Drosophila melanogaster CG11857 – Uncharacterized protein, isoform C

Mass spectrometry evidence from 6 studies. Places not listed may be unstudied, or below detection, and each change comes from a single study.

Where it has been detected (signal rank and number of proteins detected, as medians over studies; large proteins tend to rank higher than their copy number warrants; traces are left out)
male accessory gland  no. 420 of 1500 (1 study)
S2R+ cells  no. 1100 of 4200 (1 study)
midgut  no. 800 of 1400 (1 study)
female reproductive tract  no. 1100 of 1700 (1 study)
whole body  no. 1900 of 3100 (1 study)

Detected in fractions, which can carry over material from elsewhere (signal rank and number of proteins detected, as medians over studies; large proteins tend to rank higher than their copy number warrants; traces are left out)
S2 cells, lipid droplets  no. 350 of 4100 (1 study)

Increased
Fl(2)d knockdown vs lacZ control knockdown [Drosophila S2R+ cells]: 1.6-fold (n=4)

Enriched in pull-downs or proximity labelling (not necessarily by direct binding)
cytosolic V5-TurboID vs lacZ without TurboID [NeutrAvidin pull-downs of biotinylated proteins from fat body of Drosophila melanogaster larvae 0 h after wing imaginal disc ablation]: 2.5-fold (n=3)